Uncharacterized protein (TXLNG), Gallus gallus [F1NI14]

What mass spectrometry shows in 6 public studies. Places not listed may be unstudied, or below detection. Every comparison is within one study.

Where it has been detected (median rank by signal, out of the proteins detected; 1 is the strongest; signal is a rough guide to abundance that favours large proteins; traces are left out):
  DT40 cells; #1900 of 6100 (1 study)
  liver; #2300 of 5300 (1 study)
  bursa of Fabricius (Gallus gallus with Reticuloendotheliosis virus); #2700 of 5600 (1 study)
  midbrain; #3400 of 5800 (1 study)
  chondrogenic micromass culture; #3700 of 5900 (1 study)

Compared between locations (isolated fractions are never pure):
  migrasomes (collagen) vs cell body [Gallus gallus embryo cells]: 1.7x higher (n=3)
  migrasomes (trypsin) vs cell body [Gallus gallus embryo cells]: 1.8x higher (n=2)